Single-stranded DNA-binding protein (Ssbp1) in Cricetulus griseus

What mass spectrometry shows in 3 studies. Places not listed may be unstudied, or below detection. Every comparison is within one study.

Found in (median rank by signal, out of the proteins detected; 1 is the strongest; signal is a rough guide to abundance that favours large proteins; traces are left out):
CHO-K1GS cells | no. 700 of 4700 (1 study)
CHO-K1 cells | no. 1200 of 5000 (2 studies, 880 to 1500)

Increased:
CHO DP-12 cells in fed-batch suspension culture, day 6 | concentrated feed (hyperosmolality) vs control medium addition, day 6 | 2.1-fold (n=4)
CHO DP-12 cells in fed-batch suspension culture, day 8 | concentrated feed (hyperosmolality) vs control medium addition, day 8 | 2.9-fold (n=4)